# Plasma metabolites in human cardiogenic shock compared with healthy ambulatory controls

Plasma from adults in cardiogenic shock was compared with plasma from healthy ambulatory adults. Cardiogenic shock is circulatory failure caused by inadequate pumping of the heart, often after myocardial infarction, and is treated with vasoactive drugs. Polar metabolites were measured by untargeted hydrophilic-interaction liquid chromatography–mass spectrometry.

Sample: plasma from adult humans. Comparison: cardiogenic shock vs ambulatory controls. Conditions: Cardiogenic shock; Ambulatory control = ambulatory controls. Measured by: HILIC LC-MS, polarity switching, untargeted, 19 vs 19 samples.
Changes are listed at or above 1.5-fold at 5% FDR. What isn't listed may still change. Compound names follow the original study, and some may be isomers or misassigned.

Of 151 compounds tested, 14 were higher and 12 lower in “Cardiogenic shock” than in “Ambulatory control”.

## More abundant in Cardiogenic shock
- Formiminoglutamic acid: 2.8x, 18/19 agree
- 4-Coumaric acid: 2.5x, 17/19 agree
- Phenylacetic acid: 2.4x, 16/19 agree
- Riboflavin: 2.3x, 16/19 agree
- Vanillylmandelic acid: 2.3x, 16/19 agree
- Benzoic acid: 2.3x, 14/19 agree
- 4-Acetamidobutanoic acid: 2.2x, 18/19 agree
- 3-(2-Hydroxyphenyl)propanoic acid: 2.1x, 17/19 agree
- Cystathionine: 2.1x, 18/19 agree
- N-Acetylputrescine: 2x, 17/19 agree
- N-Acetylphenylalanine: 1.9x, 14/19 agree
- 3-Aminosalicylic acid or 3-Hydroxyanthranilic acid: 1.8x, 15/19 agree
- Erythritol: 1.8x, 17/19 agree
- Dihydroorotic acid: 1.7x, 17/19 agree

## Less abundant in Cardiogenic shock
- Trigonelline: 5.5x, 17/19 agree
- Paraxanthine or Theophylline or Theobromine: 3.5x, 16/19 agree
- Urocanic acid: 2.9x, 18/19 agree
- Uridine or Pseudouridine: 2.8x, 17/19 agree
- Nicotinamide: 2.6x, 17/19 agree
- Glyoxylic acid: 2.3x, 16/19 agree
- Uridine: 2x, 15/19 agree
- Hydroxydodecanoic acid: 1.9x, 15/19 agree
- Phosphorylcholine: 1.9x, 18/19 agree
- Arginine: 1.8x, 18/19 agree
- Taurine: 1.8x, 18/19 agree
- 10-Hydroxydecanoic acid: 1.6x, 19/19 agree

Vanillylmandelic acid, a catecholamine end product, is higher, which may partly reflect vasopressor or inotrope treatment. Trigonelline and a caffeine metabolite are lower, mostly a sign of coffee intake in controls rather than a disease effect.